# Acetyltransferase (SCO4751), Streptomyces coelicolor

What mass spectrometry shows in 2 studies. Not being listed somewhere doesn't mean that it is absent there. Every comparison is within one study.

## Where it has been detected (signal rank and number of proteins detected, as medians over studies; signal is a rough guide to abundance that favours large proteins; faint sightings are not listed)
- cultured cells — #730 of 2000 (2 studies, 330 to 1100)

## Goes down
- Streptomyces coelicolor colonies grown on SFM agar | strain 2H1I vs wild type | 1.7-fold (n=3)
- Streptomyces coelicolor colonies grown on SFM agar | strain 9H1A vs wild type | 1.8-fold (n=3)